Danio rerio phykpl 5-phosphohydroxy-L-lysine phospho-lyase

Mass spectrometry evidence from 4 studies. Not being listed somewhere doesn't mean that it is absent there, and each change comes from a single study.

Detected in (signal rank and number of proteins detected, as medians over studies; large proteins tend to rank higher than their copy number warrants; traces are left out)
liver — rank 1300 of 5200 (1 study)
atrium — rank 2600 of 5300 (1 study)
ventricle — rank 2600 of 5000 (1 study)
sperm — rank 3200 of 4700 (1 study)

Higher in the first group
zebrafish PAC2 embryonic cell line cultured cells | day 14 (stationary phase) vs day 8 (exponential phase) | 3.6-fold (n=4)
zebrafish PAC2 embryonic cell line cultured cells | day 28 (late stationary phase) vs day 4 (early exponential phase) | 2.3-fold (n=3)
zebrafish PAC2 embryonic cell line cultured cells | day 18 (early stationary phase) vs day 7 (mid-exponential phase) | 2.2-fold (n=3)